## NKAPD1 – Uncharacterized protein NKAPD1, Homo sapiens

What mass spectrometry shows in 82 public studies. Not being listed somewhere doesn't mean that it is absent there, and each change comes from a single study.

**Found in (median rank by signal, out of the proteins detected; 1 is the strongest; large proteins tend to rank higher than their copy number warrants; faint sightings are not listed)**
• KCNR cells | no. 3500 of 8700 (1 study)
• MAST109 cells | no. 3700 of 8700 (1 study)
• Flp-In T-REx 293 cells | no. 3700 of 8300 (1 study)
• Mast97 cells | no. 3900 of 8700 (1 study)
• Merkel cell carcinoma xenograft tumor (Homo sapiens with Mus musculus) | no. 4400 of 11000 (1 study)
• KBM-7 cells | no. 3800 of 7500 (1 study)
• HEK293T cells | no. 3700 of 7200 (3 studies, 2300 to 4000)
• CD4+ T cells | no. 3800 of 7700 (1 study)
• HLE-B3 cells | no. 3200 of 4600 (1 study)
• T-ALL cells | no. 4200 of 7500 (1 study)
• Flp-In 293 cells | no. 4200 of 7700 (1 study)
• SH-SY5Y cells | no. 4600 of 8700 (3 studies, 3000 to 5200)
• U2OS cells | no. 4300 of 7300 (2 studies, 4200 to 4400)
• JeKo-1 cells | no. 3700 of 5500 (1 study)
• RC-K8 cells | no. 4400 of 7800 (1 study)
• HAP1 cells | no. 4400 of 7600 (1 study)
• MCF10A cells | no. 4100 of 6300 (1 study)
• mobilized peripheral blood CD34+ cells | no. 4800 of 8300 (1 study)
• iPSC-derived midbrain progenitor cells | no. 4400 of 6700 (1 study)
• HEK293 cells | no. 4800 of 7700 (11 studies, middle half 4400 to 5400)
• NALM-6 cells | no. 5100 of 8100 (1 study)
• Huh7 cells | no. 5100 of 8200 (3 studies, 4200 to 5600)
• KM12 cells | no. 4700 of 6700 (1 study)
• LM2 cells | no. 4900 of 7400 (1 study)
• LP-1 cells | no. 5300 of 8100 (1 study)
• SUM159PT cells | no. 5000 of 7200 (1 study)
• leukemic stem/progenitor cells | no. 5200 of 7800 (1 study)
• Caco-2 cells (Homo sapiens with Severe acute respiratory syndrome coronavirus 2) | no. 5000 of 7400 (1 study)
• Caco-2 cells | no. 5100 of 7400 (1 study)
• 22Rv1 cells | no. 5100 of 7300 (1 study)
• K562 cells | no. 5100 of 7300 (3 studies, 4200 to 5900)
• A549 cells | no. 5300 of 8000 (2 studies, 5100 to 5500)
• HepG2 cells | no. 5500 of 8200 (2 studies, 5300 to 5600)
• PANC-1 cells | no. 5500 of 8200 (2 studies, 5100 to 5800)
• PC-3 cells | no. 5900 of 9000 (1 study)
• prostate cancer cells | no. 6100 of 9600 (1 study)
• HEK293 Flp-In cells | no. 5700 of 8400 (1 study)
• HCT116 cells | no. 5900 of 8700 (2 studies, 4500 to 7200)
• NCI-H929 cells | no. 5800 of 8500 (1 study)
• JJN-3 cells | no. 5900 of 8400 (1 study)
• lymphoma cell lines | no. 6300 of 9100 (1 study)
• MDA-MB-231 cells | no. 6500 of 9500 (2 studies, 6300 to 6700)
• iPSC-derived cardiomyocytes | no. 7100 of 11000 (1 study)
• MDA-MB-468 cells | no. 7100 of 11000 (1 study)
• 1321N1 cells | no. 7300 of 11000 (1 study)

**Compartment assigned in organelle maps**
• nucleus | U2OS cells, NCI-H1568 cells, NCI-H1975 cells, NCI-H2009 cells, NCI-H727 cells, Flp-In 293 cells, HEK293 cells

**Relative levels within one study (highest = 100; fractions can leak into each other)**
• fractions of neural stem cells: nucleus 100, whole 51, cytosol 26

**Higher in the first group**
• EBV infection (2 days) vs uninfected [primary B cells isolated from human peripheral blood and cultured]: 1.4× (n=3)
• hypoxia (1% O2, 1 week) vs normoxia (21% O2) [human HEK293 wild-type cells]: 1.8× (n=3)
• erdafitinib-resistant vs parental [human JMSU1 bladder cancer cells]: 1.8× (n=3)
• co-culture with neural progenitor cells vs spheroids alone [human MCF-7 breast cancer cells FACS-sorted from 3D spheroids]: 1.8× (n=4)
• differentiated vs undifferentiated, wild type [human SH-SY5Y neuroblastoma cells]: 1.8× (n=3)

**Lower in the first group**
• gefitinib-resistant HCC827/GR vs parental HCC827 [human HCC827 lung adenocarcinoma cells]: 1.5× (n=3)
• auxin-induced UPF1 depletion (18 h) vs DMSO [human HCT116 cells with auxin-inducible degron-tagged UPF1]: 1.6× (n=5)
• SDHA knockout vs control [human HEK293 cells]: 1.7× (n=3)
• chronic heat stress 39 °C for 4 days vs 37 °C, wild type [human HEK293T cells]: 1.9× (n=3)
• chronic heat stress 39 °C for 4 days vs 37 °C, Hsp90β knockout [human HEK293T cells]: 2.1× (n=3)
• ATP6V1E1 knockdown vs non-targeting control [lysosomes isolated by Lyso-IP from human K562 CRISPRi cells (total lysosomal extract)]: 3.9× (n=3)
• palbociclib (7 days) vs DMSO, in serum-containing medium [human MDA-MB-231 breast cancer cells]: 3.5× (n=2)
• palbociclib (7 days) vs DMSO, serum-free medium for the last 24 h [human MDA-MB-231 breast cancer cells]: 2.4× (n=3)
• RMC-7977 (168 h) vs DMSO [human PANC-1 pancreatic cancer cells]: 1.6× (n=3)
• acidic pH 6.4 vs pH 7.4, both in hypoxia [human SW1222 colorectal cancer cells]: 1.9× (n=3)

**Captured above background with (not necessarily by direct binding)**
• RP11-433J24.5 microprotein pull-down vs FLAG control [anti-FLAG pull-downs from human cells expressing FLAG-tagged constructs]: 2.5× (n=3)
• BirA*-ARGLU1 pull-down vs BirA* alone, both vehicle-treated [BioID streptavidin pull-downs of BirA*-ARGLU1 from human Flp-In T-REx 293 cells vs streptavidin pull-downs of BirA* control from human Flp-In T-REx 293 cells]: quantified only in ARGLU1 vehicle (n=2)
• BirA*-ALKBH5 pull-down vs BirA* alone [streptavidin BioID pull-downs from human HEK293 T-REx Flp-In cells]: 4.2× (n=3)
• full-length RNPS1-TurboID vs NLS-TurboID control [streptavidin pull-downs of biotinylated proteins from human HEK293 Flp-In T-REx cells expressing FLAG-TurboID constructs]: quantified only in RNPS1 full-length (n=4)
• full-length RNPS1-UltraID vs NLS-UltraID control [streptavidin pull-downs of biotinylated proteins from human HEK293 Flp-In T-REx cells expressing Myc-UltraID constructs]: quantified only in RNPS1 full-length (n=4)
• organic solvent extraction followed by Ti4+-IMAC capture vs total cell lysate [human 293T cells]: quantified only in Ti4+-IMAC capture (n=3)
• Af1521 beads vs empty beads, with macrodomain 1 mutant PARP14 expressed [Af1521 macrodomain pull-downs from human HEK293T cells expressing YFP-PARP14 vs empty control-bead pull-downs from human HEK293T cells expressing YFP-PARP14]: 4.1× (n=5, technical repeats)

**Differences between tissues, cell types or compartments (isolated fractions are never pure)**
• nucleus vs cytosol, resting cells [Homo sapiens CD4+ T cells]: 7× higher (n=3)
• nuclear fraction vs cytoplasmic fraction [Homo sapiens HEK293F cells]: quantified only in nucleus input (n=4)
• nucleus vs whole cell input [human neural stem cells]: 1.9× higher (n=4)
• nucleus vs cytosol [human neural stem cells]: 3.7× higher (n=4)

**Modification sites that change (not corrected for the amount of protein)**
• K8 acetylation (Q6ZUT1): KANSL2 knockout vs wild type [human JJN3 multiple myeloma cells]: 1.5× higher (n=4)
• S137 phosphorylation (Q6ZUT1): MRTX1257 (24 h) vs DMSO [human MIA PaCa-2 pancreatic cancer cells]: 1.4× lower (n=4)